== Chromobox 6 (Cbx6), Rattus norvegicus [E9PT11] ==

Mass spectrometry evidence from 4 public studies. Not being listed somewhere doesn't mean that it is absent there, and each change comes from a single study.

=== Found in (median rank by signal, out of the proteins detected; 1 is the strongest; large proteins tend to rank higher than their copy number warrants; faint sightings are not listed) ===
atrial cardiomyocytes | rank 2800 of 4400 (1 study)
INS-1E cells | rank 6000 of 10000 (1 study)

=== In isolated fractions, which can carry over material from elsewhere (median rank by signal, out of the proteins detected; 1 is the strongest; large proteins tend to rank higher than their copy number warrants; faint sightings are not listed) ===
INS-1E cells, nucleus | rank 2600 of 9300 (1 study)

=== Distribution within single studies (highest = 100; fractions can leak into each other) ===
fractions of INS-1E cells: nucleus 100, membranes 20, whole 17, cytoplasm 7

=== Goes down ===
3 days of differentiation vs undifferentiated myoblasts, in membrane-enriched fraction of rat L6 myoblast cell line differentiated into myotubes: 1.3x (n=3)
3 h after oleic acid vs before treatment, in lung tissue of rats: 2.3x (n=3)

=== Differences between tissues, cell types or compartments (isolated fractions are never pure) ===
nucleus vs total lysate, in Rattus norvegicus INS-1E cells: 5.5x higher (n=3)